Proteome of uninfected human stem cell-derived alveolar type II cells at 48 hours (rows 1–503 of 6037)

Alveolar type II cells line the lung air sacs, make pulmonary surfactant and are a main target of SARS-CoV-2. These cells were derived from human stem cells and kept in culture without virus as the mock-infected reference of an infection time course. They were collected 48 hours after mock infection.

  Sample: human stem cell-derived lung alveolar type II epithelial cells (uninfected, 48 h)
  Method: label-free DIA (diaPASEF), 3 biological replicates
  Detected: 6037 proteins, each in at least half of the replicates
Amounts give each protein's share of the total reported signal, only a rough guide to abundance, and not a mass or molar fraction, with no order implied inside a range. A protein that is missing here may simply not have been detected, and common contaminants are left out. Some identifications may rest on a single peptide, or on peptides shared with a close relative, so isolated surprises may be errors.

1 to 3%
symbol,name
ACTG1,"Actin, cytoplasmic 2"
H1-4,Histone H1.4
H1-5,Histone H1.5
H2AX,Histone H2AX
KRT19,"Keratin, type I cytoskeletal 19"
KRT7,"Keratin, type II cytoskeletal 7"
KRT8,"Keratin, type II cytoskeletal 8"

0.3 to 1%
symbol,protein
ACTB,"Actin, cytoplasmic 1"
ANXA2,Annexin A2
ATP5F1A,"ATP synthase F(1) complex subunit alpha, mitochondrial"
ATP5F1B,"ATP synthase F(1) complex subunit beta, mitochondrial"
EEF1A1,Elongation factor 1-alpha 1
ENO1,Alpha-enolase
ERP29,Endoplasmic reticulum resident protein 29
GAPDH,Glyceraldehyde-3-phosphate dehydrogenase
GSTP1,Glutathione S-transferase P
H2AC20/H2AC18,Histone H2A type 2-C
H2BC13,Histone H2B type 1-L
H2BC21,Histone H2B type 2-E
H3C15,Histone H3.2
H4C1,Histone H4
HNRNPA2B1,Heterogeneous nuclear ribonucleoproteins A2/B1
HNRNPH1,Heterogeneous nuclear ribonucleoprotein H
HSP90B1,Endoplasmin
HSPA5,Endoplasmic reticulum chaperone BiP
HSPD1,"60 kDa heat shock protein, mitochondrial"
HSPE1,"10 kDa heat shock protein, mitochondrial"
KRT18,"Keratin, type I cytoskeletal 18"
LMNA,Prelamin-A/C
MYL6B,Myosin light chain 6B
PDIA3,Protein disulfide-isomerase A3
PDIA6,Protein disulfide-isomerase A6
PFN1,Profilin-1
PHB1,Prohibitin 1
PKM,Pyruvate kinase PKM
PLD3,5'-3' exonuclease PLD3
PPIB,Peptidyl-prolyl cis-trans isomerase B
PSAP,Prosaposin
SFTPB,Pulmonary surfactant-associated protein B
TPI1,Triosephosphate isomerase
TUBA1B,Tubulin alpha-1B chain
TUBB4B,Tubulin beta-4B chain
VDAC1,Non-selective voltage-gated ion channel VDAC1
VDAC2,Non-selective voltage-gated ion channel VDAC2
VIM,Vimentin

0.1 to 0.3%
symbol,protein name
ACAT1,"Acetyl-CoA acetyltransferase, mitochondrial"
ACO2,"Aconitate hydratase, mitochondrial"
ACTA1,"Actin, alpha skeletal muscle"
ACTN4,Alpha-actinin-4
AGR2,Anterior gradient protein 2 homolog
AHNAK,Neuroblast differentiation-associated protein AHNAK
AK2,"Adenylate kinase 2, mitochondrial"
ALCAM,CD166 antigen
ALDOA,Fructose-bisphosphate aldolase A
APMAP,Adipocyte plasma membrane-associated protein
ASAH1,Acid ceramidase
ATP1A1,Sodium/potassium-transporting ATPase subunit alpha-1
ATP1B1,Sodium/potassium-transporting ATPase subunit beta-1
ATP5F1D,"ATP synthase F(1) complex subunit delta, mitochondrial"
ATP5PD,"ATP synthase peripheral stalk subunit d, mitochondrial"
ATP5PO,"ATP synthase peripheral stalk subunit OSCP, mitochondrial"
CACNA2D2,Voltage-dependent calcium channel subunit alpha-2/delta-2
CALR,Calreticulin
CANX,Calnexin
CAPZA1,F-actin-capping protein subunit alpha-1
CD47,Leukocyte surface antigen CD47
CDC42,Cell division control protein 42 homolog
CFL1,Cofilin-1
CKAP4,Cytoskeleton-associated protein 4
CLTC,Clathrin heavy chain 1
COX4I1,"Cytochrome c oxidase subunit 4 isoform 1, mitochondrial"
COX5A,"Cytochrome c oxidase subunit 5A, mitochondrial"
COX6B1,Cytochrome c oxidase subunit 6B1
CS,"Citrate synthase, mitochondrial"
CTSB,Cathepsin B
CTSD,Cathepsin D
CYB5A,Cytochrome b5
DECR1,"2,4-dienoyl-CoA reductase [(3E)-enoyl-CoA-producing], mitochondrial"
ECHS1,"Enoyl-CoA hydratase, mitochondrial"
EEF2,Elongation factor 2
EPCAM,Epithelial cell adhesion molecule
ERH,Enhancer of rudimentary homolog
ETFA,"Electron transfer flavoprotein subunit alpha, mitochondrial"
ETFB,Electron transfer flavoprotein subunit beta
FASN,Fatty acid synthase
FBL,rRNA 2'-O-methyltransferase fibrillarin
FKBP1A,Peptidyl-prolyl cis-trans isomerase FKBP1A
FLNA,Filamin-A
FUBP1,Far upstream element-binding protein 1
GLB1,Beta-galactosidase
GNB1,Guanine nucleotide-binding protein G(I)/G(S)/G(T) subunit beta-1
GNS,N-acetylglucosamine-6-sulfatase
H2AC4/H2AC25,Histone H2A type 1-B/E
HMGB1,High mobility group protein B1
HNRNPA1,Heterogeneous nuclear ribonucleoprotein A1
HNRNPA3,Heterogeneous nuclear ribonucleoprotein A3
HNRNPC,Heterogeneous nuclear ribonucleoproteins C1/C2
HNRNPM,Heterogeneous nuclear ribonucleoprotein M
HSD17B10,3-hydroxyacyl-CoA dehydrogenase type-2
HSP90AB1,Heat shock protein HSP 90-beta
HSPA1A/HSPA1B,Heat shock 70 kDa protein 1A
HSPA2,Heat shock-related 70 kDa protein 2
HSPA8,Heat shock cognate 71 kDa protein
HSPA9,"Stress-70 protein, mitochondrial"
HSPB1,Heat shock protein beta-1
ICAM1,Intercellular adhesion molecule 1
LAMP2,Lysosome-associated membrane glycoprotein 2
LDHA,L-lactate dehydrogenase A chain
LMNB1,Lamin-B1
LMNB2,Lamin-B2
MACROH2A1,Core histone macro-H2A.1
MAN2B1,Lysosomal alpha-mannosidase
MANF,Mesencephalic astrocyte-derived neurotrophic factor
MAPK1IP1L,MAPK-interacting and spindle-stabilizing protein-like
MDH2,"Malate dehydrogenase, mitochondrial"
MOCS1,Molybdenum cofactor biosynthesis protein 1
MYH9,Myosin-9
MYOF,Myoferlin
NCL,Nucleolin
NPC2,NPC intracellular cholesterol transporter 2
NPM1,Nucleophosmin
P4HB,Protein disulfide-isomerase
PARK7,Parkinson disease protein 7
PCBP1,Poly(rC)-binding protein 1
PCBP2,Poly(rC)-binding protein 2
PDIA4,Protein disulfide-isomerase A4
PGD,"6-phosphogluconate dehydrogenase, decarboxylating"
PGK1,Phosphoglycerate kinase 1
PGRMC1,Membrane-associated progesterone receptor component 1
PGRMC2,Membrane-associated progesterone receptor component 2
PHB2,Prohibitin-2
PON2,Serum paraoxonase/arylesterase 2
PPIA,Peptidyl-prolyl cis-trans isomerase A
PRDX1,Peroxiredoxin-1
PRDX3,"Thioredoxin-dependent peroxide reductase, mitochondrial"
PRDX4,Peroxiredoxin-4
PRDX6,Peroxiredoxin-6
RAB11A/RAB11B,Ras-related protein Rab-11A
RAB7A,Ras-related protein Rab-7a
RAN,GTP-binding nuclear protein Ran
RDX,Radixin
RPS18,Small ribosomal subunit protein uS13
RPS27A,Ubiquitin-ribosomal protein eS31 fusion protein
RPS3A,Small ribosomal subunit protein eS1
RPS5,Small ribosomal subunit protein uS7
RPS8,Small ribosomal subunit protein eS8
RPSA,Small ribosomal subunit protein uS2
S100A11,Protein S100-A11
S100A6,Protein S100-A6
SERPINH1,Serpin H1
SFPQ,"Splicing factor, proline- and glutamine-rich"
SGSH,N-sulphoglucosamine sulphohydrolase
SLC25A3,Solute carrier family 25 member 3
SNU13,NHP2-like protein 1
SPATA16,Spermatogenesis-associated protein 16
SRSF3,Serine/arginine-rich splicing factor 3
SSBP1,"Single-stranded DNA-binding protein, mitochondrial"
STOM,Stomatin
TKT,Transketolase
TPM3,Tropomyosin alpha-3 chain
TRIM28,Transcription intermediary factor 1-beta
TUBB,Tubulin beta chain
TUBB4A,Tubulin beta-4A chain
TUFM,"Elongation factor Tu, mitochondrial"
YWHAG,14-3-3 protein gamma
YWHAZ,14-3-3 protein zeta/delta

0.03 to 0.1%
gene name,name
ABRACL,Costars family protein ABRACL
ACOT1,Acyl-coenzyme A thioesterase 1
ACSF2,"Medium-chain acyl-CoA ligase ACSF2, mitochondrial"
ACSL1,Long-chain-fatty-acid--CoA ligase 1
ACSL3,Fatty acid CoA ligase Acsl3
ACTA2/ACTG2,"Actin, aortic smooth muscle"
ACTBL2,Beta-actin-like protein 2
ACTR2,Actin-related protein 2
ACTR3,Actin-related protein 3
ADH5,Alcohol dehydrogenase class-3
AGA,N(4)-(beta-N-acetylglucosaminyl)-L-asparaginase
AGR3,Anterior gradient protein 3
AIFM1,"Apoptosis-inducing factor 1, mitochondrial"
AK3,"GTP:AMP phosphotransferase AK3, mitochondrial"
AKR1C1,Aldo-keto reductase family 1 member C1
ALDH18A1,Delta-1-pyrroline-5-carboxylate synthase
ALDH2,"Aldehyde dehydrogenase, mitochondrial"
ALDH4A1,"Delta-1-pyrroline-5-carboxylate dehydrogenase, mitochondrial"
ALDH6A1,"Methylmalonate-semialdehyde/malonate-semialdehyde dehydrogenase [acylating], mitochondrial"
ALDH7A1,Alpha-aminoadipic semialdehyde dehydrogenase
ANXA1,Annexin A1
ANXA11,Annexin A11
ANXA3,Annexin A3
ANXA5,Annexin A5
APOO,MICOS complex subunit MIC26
ARPC3,Actin-related protein 2/3 complex subunit 3
ARSA,Arylsulfatase A
ATP2A2,Sarcoplasmic/endoplasmic reticulum calcium ATPase 2
ATP5IF1,"ATPase inhibitor, mitochondrial"
ATP5ME,"ATP synthase F(0) complex subunit e, mitochondrial"
ATP5MG,"ATP synthase F(0) complex subunit g, mitochondrial"
ATP5MK,"ATP synthase F(0) complex subunit k, mitochondrial"
ATP5PF,"ATP synthase peripheral stalk subunit F6, mitochondrial"
ATP6V0D1,V-type proton ATPase subunit d 1
ATP6V1B2,"V-type proton ATPase subunit B, brain isoform"
ATP6V1G1,V-type proton ATPase subunit G 1
BASP1,Brain acid soluble protein 1
BAZ1A,Bromodomain adjacent to zinc finger domain protein 1A
BCAM,Basal cell adhesion molecule
BCAP31,B-cell receptor-associated protein 31
C1QBP,"Complement component 1 Q subcomponent-binding protein, mitochondrial"
CALU,Calumenin
CAPZB,F-actin-capping protein subunit beta
CBR1,Carbonyl reductase [NADPH] 1
CBX3,Chromobox protein homolog 3
CCAR2,Cell cycle and apoptosis regulator protein 2
CCT3,T-complex protein 1 subunit gamma
CD59,CD59 glycoprotein
CD9,CD9 antigen
CEACAM6,Cell adhesion molecule CEACAM6
CEPT1,Choline/ethanolaminephosphotransferase 1
CFAP206,Cilia- and flagella-associated protein 206
CHCHD3,MICOS complex subunit MIC19
CKB,Creatine kinase B-type
CLIC1,Chloride intracellular channel protein 1
CNDP2,Cytosolic non-specific dipeptidase
COL16A1,Collagen alpha-1(XVI) chain
COMT,Catechol O-methyltransferase
COX5B,"Cytochrome c oxidase subunit 5B, mitochondrial"
CRLF1,Cytokine receptor-like factor 1
CSE1L,Exportin-2
CSTB,Cystatin-B
CTNNA1,Catenin alpha-1
CTNNB1,Catenin beta-1
CTNND1,Catenin delta-1
CTSC,Dipeptidyl peptidase 1
CTSH,Pro-cathepsin H
CTSS,Cathepsin S
CTSZ,Cathepsin Z
CYB5B,Cytochrome b5 type B
CYC1,"Cytochrome c1, heme protein, mitochondrial"
CYCS,Cytochrome c
DDAH2,Putative hydrolase DDAH2
DDRGK1,DDRGK domain-containing protein 1
DDX39B,Spliceosome RNA helicase DDX39B
DDX5,Probable ATP-dependent RNA helicase DDX5
DHX9,ATP-dependent RNA helicase A
DLD,"Dihydrolipoyl dehydrogenase, mitochondrial"
DLST,"Dihydrolipoyllysine-residue succinyltransferase component of 2-oxoglutarate dehydrogenase complex, mitochondrial"
DNAJC3,DnaJ homolog subfamily C member 3
DNASE2,Deoxyribonuclease-2-alpha
DPP7,Dipeptidyl peptidase 2
DPYSL2,Dihydropyrimidinase-related protein 2
DPYSL3,Dihydropyrimidinase-related protein 3
DPYSL4,Dihydropyrimidinase-related protein 4
DSTN,Destrin
ECH1,"Delta(3,5)-Delta(2,4)-dienoyl-CoA isomerase, mitochondrial"
ECHDC3,"Enoyl-CoA hydratase domain-containing protein 3, mitochondrial"
EEF1D,Elongation factor 1-delta
EEF1G,Elongation factor 1-gamma
EFTUD2,116 kDa U5 small nuclear ribonucleoprotein component
EIF4A1,Eukaryotic initiation factor 4A-I
EIF6,Eukaryotic translation initiation factor 6
ELAVL1,ELAV-like protein 1
ENO3,Beta-enolase
ESYT1,Extended synaptotagmin-1
EVPL,Envoplakin
EWSR1,RNA-binding protein EWS
EZR,Ezrin
F11R,Junctional adhesion molecule A
FABP5,Fatty acid-binding protein 5
FAHD1,"Oxaloacetate tautomerase FAHD1, mitochondrial"
FKBP10,Peptidyl-prolyl cis-trans isomerase FKBP10
FKBP2,Peptidyl-prolyl cis-trans isomerase FKBP2
FLNB,Filamin-B
FUS,RNA-binding protein FUS
GAA,Lysosomal alpha-glucosidase
GANAB,Neutral alpha-glucosidase AB
GDI2,Rab GDP dissociation inhibitor beta
GLG1,Golgi apparatus protein 1
GLUD1,"Glutamate dehydrogenase 1, mitochondrial"
GNAI2,Guanine nucleotide-binding protein G(i) subunit alpha-2
GNB2,Guanine nucleotide-binding protein G(I)/G(S)/G(T) subunit beta-2
GOT2,"Aspartate aminotransferase, mitochondrial"
GPX4,Phospholipid hydroperoxide glutathione peroxidase GPX4
GSN,Gelsolin
GYG1,Glycogenin-1
H1-0,Histone H1.0
H1-2,Histone H1.2
H2AC21,Histone H2A type 2-B
H2AZ1/H2AZ2,Histone H2A.Z
H3-7,Histone H3-7
HADHA,"Trifunctional enzyme subunit alpha, mitochondrial"
HADHB,"Trifunctional enzyme subunit beta, mitochondrial"
HEXB,Beta-hexosaminidase subunit beta
HIGD1A,"HIG1 domain family member 1A, mitochondrial"
HINT1,Adenosine 5'-monophosphoramidase HINT1
HINT2,Adenosine 5'-monophosphoramidase HINT2
HK1,Hexokinase-1
HMGA2,High mobility group protein HMGI-C
HMGB3,High mobility group protein B3
HNRNPA0,Heterogeneous nuclear ribonucleoprotein A0
HNRNPD,Heterogeneous nuclear ribonucleoprotein D0
HNRNPDL,Heterogeneous nuclear ribonucleoprotein D-like
HNRNPH2,Heterogeneous nuclear ribonucleoprotein H2
HNRNPH3,Heterogeneous nuclear ribonucleoprotein H3
HNRNPK,Heterogeneous nuclear ribonucleoprotein K
HNRNPL,Heterogeneous nuclear ribonucleoprotein L
HNRNPU,Heterogeneous nuclear ribonucleoprotein U
HP1BP3,Heterochromatin protein 1-binding protein 3
HSD17B4,Peroxisomal multifunctional enzyme type 2
HSDL2,Hydroxysteroid dehydrogenase-like protein 2
HSP90AA1,Heat shock protein HSP 90-alpha
HYOU1,Hypoxia up-regulated protein 1
IDH1,Isocitrate dehydrogenase [NADP] cytoplasmic
IDH2,"Isocitrate dehydrogenase [NADP], mitochondrial"
IGF2BP3,Insulin-like growth factor 2 mRNA-binding protein 3
ILF3,Interleukin enhancer-binding factor 3
IMMT,MICOS complex subunit MIC60
ITGAV,Integrin alpha-V
ITGB1,Integrin beta-1
KHSRP,Far upstream element-binding protein 2
LAMC1,Laminin subunit gamma-1
LAMP1,Lysosome-associated membrane glycoprotein 1
LAMTOR1,Ragulator complex protein LAMTOR1
LASP1,LIM and SH3 domain protein 1
LCP1,Plastin-2
LGALS3BP,Galectin-3-binding protein
LMAN1,Protein ERGIC-53
LMAN2,Vesicular integral-membrane protein VIP36
LONP1,"Lon protease homolog, mitochondrial"
LPCAT1,Lysophosphatidylcholine acyltransferase 1
LRPPRC,"Leucine-rich PPR motif-containing protein, mitochondrial"
LRRC59,Leucine-rich repeat-containing protein 59
LYPLA1,Acyl-protein thioesterase 1
MACF1,"Microtubule-actin cross-linking factor 1, isoforms 1/2/3/4/5"
MAOA,Amine oxidase [flavin-containing] A
MATR3,Matrin-3
MCCC2,"Methylcrotonoyl-CoA carboxylase beta chain, mitochondrial"
MDH1,"Malate dehydrogenase, cytoplasmic"
MGST1,Microsomal glutathione S-transferase 1
MIA2,Melanoma inhibitory activity protein 2
MICOS10,MICOS complex subunit MIC10
MLEC,Malectin
MOGS,Mannosyl-oligosaccharide glucosidase
MT-ATP8,ATP synthase F(0) complex subunit 8
MT-CO2,Cytochrome c oxidase subunit 2
MVP,Major vault protein
MYH10,Myosin-10
MYL12B/MYL12A,Myosin regulatory light chain 12B
MYL6,Myosin light polypeptide 6
MYO1C,Unconventional myosin-Ic
NANS,N-acetylneuraminate-9-phosphate synthase
NAPA,Alpha-soluble NSF attachment protein
NAPSA,Napsin-A
NDUFA10,"NADH dehydrogenase [ubiquinone] 1 alpha subcomplex subunit 10, mitochondrial"
NDUFA12,NADH dehydrogenase [ubiquinone] 1 alpha subcomplex subunit 12
NDUFA13,NADH dehydrogenase [ubiquinone] 1 alpha subcomplex subunit 13
NDUFA4,Cytochrome c oxidase subunit NDUFA4
NDUFA8,NADH dehydrogenase [ubiquinone] 1 alpha subcomplex subunit 8
NDUFB10,NADH dehydrogenase [ubiquinone] 1 beta subcomplex subunit 10
NDUFS1,"NADH-ubiquinone oxidoreductase 75 kDa subunit, mitochondrial"
NDUFS3,"NADH dehydrogenase [ubiquinone] iron-sulfur protein 3, mitochondrial"
NIPSNAP1,Protein NipSnap homolog 1
NIPSNAP2,Protein NipSnap homolog 2
NME2,Nucleoside diphosphate kinase B
NNT,"NAD(P) transhydrogenase, mitochondrial"
NONO,Non-POU domain-containing octamer-binding protein
NOP56,Nucleolar protein 56
NOP58,Nucleolar protein 58
NUCB2,Nucleobindin-2
OCIAD1,OCIA domain-containing protein 1
OGDH,2-oxoglutarate dehydrogenase complex component E1
PABPC1,Polyadenylate-binding protein 1
PBXIP1,Pre-B-cell leukemia transcription factor-interacting protein 1
PCYOX1,Prenylcysteine oxidase 1
PDHB,"Pyruvate dehydrogenase E1 component subunit beta, mitochondrial"
PDLIM1,PDZ and LIM domain protein 1
PEBP1,Phosphatidylethanolamine-binding protein 1
PGAM1,Phosphoglycerate mutase 1
PGLS,6-phosphogluconolactonase
PHYHIP,Phytanoyl-CoA hydroxylase-interacting protein
PLEC,Plectin
PLIN3,Perilipin-3
PLOD2,"Procollagen-lysine,2-oxoglutarate 5-dioxygenase 2"
PLP2,Proteolipid protein 2
PMPCA,Mitochondrial-processing peptidase subunit alpha
PMPCB,Mitochondrial-processing peptidase subunit beta
POR,NADPH--cytochrome P450 reductase
PPA1,Inorganic pyrophosphatase
PPL,Periplakin
PPP2R1A,Serine/threonine-protein phosphatase 2A 65 kDa regulatory subunit A alpha isoform
PRDX2,Peroxiredoxin-2
PRDX5,"Peroxiredoxin-5, mitochondrial"
PRKCSH,Glucosidase 2 subunit beta
PSMA3,Proteasome subunit alpha type-3
PSMB2,Proteasome subunit beta type-2
PSMB6,Proteasome subunit beta type-6
PSMD4,26S proteasome non-ATPase regulatory subunit 4
PTBP1,Polypyrimidine tract-binding protein 1
PTGES3,Prostaglandin E synthase 3
PTTG1IP,Pituitary tumor-transforming gene 1 protein-interacting protein
RAB1B,Ras-related protein Rab-1B
RAB5C,Ras-related protein Rab-5C
RAB6B,Ras-related protein Rab-6B
RAC1,Ras-related C3 botulinum toxin substrate 1
RBBP8,DNA endonuclease RBBP8
RBMX,"RNA-binding motif protein, X chromosome"
RCN2,Reticulocalbin-2
RPL11,Large ribosomal subunit protein uL5
RPL12,Large ribosomal subunit protein uL11
RPL13,Large ribosomal subunit protein eL13
RPL18,Large ribosomal subunit protein eL18
RPL22,Large ribosomal subunit protein eL22
RPL23A,Large ribosomal subunit protein uL23
RPL24,Large ribosomal subunit protein eL24
RPL27A,Large ribosomal subunit protein uL15
RPL29,Large ribosomal subunit protein eL29
RPL3,Large ribosomal subunit protein uL3
RPL36,Large ribosomal subunit protein eL36
RPL4,Large ribosomal subunit protein uL4
RPL6,Large ribosomal subunit protein eL6
RPL7,Large ribosomal subunit protein uL30
RPL9,Large ribosomal subunit protein uL6
RPLP0,Large ribosomal subunit protein uL10
RPLP1,Large ribosomal subunit protein P1
RPLP2,Large ribosomal subunit protein P2
RPN1,Dolichyl-diphosphooligosaccharide--protein glycosyltransferase subunit 1
RPS12,Small ribosomal subunit protein eS12
RPS14,Small ribosomal subunit protein uS11
RPS17,Small ribosomal subunit protein eS17
RPS2,Small ribosomal subunit protein uS5
RPS3,Small ribosomal subunit protein uS3
RPS6,Small ribosomal subunit protein eS6
RRBP1,Ribosome-binding protein 1
RTCB,RNA-splicing ligase RtcB homolog
SCARB2,Lysosome membrane protein 2
SCP2,Sterol carrier protein 2
SDHB,"Succinate dehydrogenase [ubiquinone] iron-sulfur subunit, mitochondrial"
SFXN1,Sideroflexin-1
SHMT2,"Serine hydroxymethyltransferase, mitochondrial"
SLC25A13,"Electrogenic aspartate/glutamate antiporter SLC25A13, mitochondrial"
SLC25A24,Mitochondrial adenyl nucleotide antiporter SLC25A24
SLIRP,"SRA stem-loop-interacting RNA-binding protein, mitochondrial"
SMIM20,Small integral membrane protein 20
SMPDL3B,Acid sphingomyelinase-like phosphodiesterase 3b
SNRPD2,Small nuclear ribonucleoprotein Sm D2
SNRPD3,Small nuclear ribonucleoprotein Sm D3
SNRPG,Small nuclear ribonucleoprotein G
SOD1,Superoxide dismutase [Cu-Zn]
SPINT1,Kunitz-type protease inhibitor 1
SPNS1,Protein spinster homolog 1
SPTAN1,"Spectrin alpha chain, non-erythrocytic 1"
SQOR,"Sulfide:quinone oxidoreductase, mitochondrial"
SRI,Sorcin
SRP9,Signal recognition particle 9 kDa protein
SRPRA,Signal recognition particle receptor subunit alpha
SRSF1,Serine/arginine-rich splicing factor 1
SRSF6,Serine/arginine-rich splicing factor 6
SRSF7,Serine/arginine-rich splicing factor 7
SSR4,Translocon-associated protein subunit delta
STARD10,START domain-containing protein 10
STOML2,"Stomatin-like protein 2, mitochondrial"
STX7,Syntaxin-7
SUCLA2,"Succinate--CoA ligase [ADP-forming] subunit beta, mitochondrial"
SUCLG1,"Succinate--CoA ligase [ADP/GDP-forming] subunit alpha, mitochondrial"
SUCLG2,"Succinate--CoA ligase [GDP-forming] subunit beta, mitochondrial"
SYNCRIP,Heterogeneous nuclear ribonucleoprotein Q
TAGLN2,Transgelin-2
TES,Testin
TFRC,Transferrin receptor protein 1
TIMM8A,Mitochondrial import inner membrane translocase subunit Tim8 A
TMED9,Transmembrane emp24 domain-containing protein 9
TMOD3,Tropomodulin-3
TMSB10,Thymosin beta-10
TMSB4X,Thymosin beta-4
TMX1,Thioredoxin-related transmembrane protein 1
TOMM40,Mitochondrial import receptor subunit TOM40 homolog
TPM4,Tropomyosin alpha-4 chain
TPR,Nucleoprotein TPR
TST,Thiosulfate sulfurtransferase
TTC22,Tetratricopeptide repeat protein 22
TUBB2B,Tubulin beta-2B chain
TUBB3,Tubulin beta-3 chain
TXN,Thioredoxin
TXNDC5,Thioredoxin domain-containing protein 5
UBA1,Ubiquitin-like modifier-activating enzyme 1
UBE2N,Ubiquitin-conjugating enzyme E2 N
UCHL1,Ubiquitin carboxyl-terminal hydrolase isozyme L1
UGDH,UDP-glucose 6-dehydrogenase
UGGT1,UDP-glucose:glycoprotein glucosyltransferase 1
UQCRB,Cytochrome b-c1 complex subunit 7
UQCRC1,"Cytochrome b-c1 complex subunit 1, mitochondrial"
UQCRC2,"Cytochrome b-c1 complex subunit 2, mitochondrial"
UQCRFS1,"Cytochrome b-c1 complex subunit Rieske, mitochondrial"
UQCRH,"Cytochrome b-c1 complex subunit 6, mitochondrial"
VAPA,Vesicle-associated membrane protein-associated protein A
VAT1,Synaptic vesicle membrane protein VAT-1 homolog
VCL,Vinculin
VCP,Transitional endoplasmic reticulum ATPase
WAPL,Wings apart-like protein homolog
WDR1,WD repeat-containing protein 1
XRCC5,X-ray repair cross-complementing protein 5
XRCC6,X-ray repair cross-complementing protein 6
YWHAB,14-3-3 protein beta/alpha
YWHAE,14-3-3 protein epsilon
YWHAQ,14-3-3 protein theta

Epithelial keratins 7, 8, 18 and 19 rank near the top alongside actin, histones and glycolytic enzymes. Surfactant protein B and napsin A, both markers of type II pneumocytes, are detected, which supports the alveolar identity of the culture. Vimentin is also fairly abundant, which is common in cultured epithelial cells.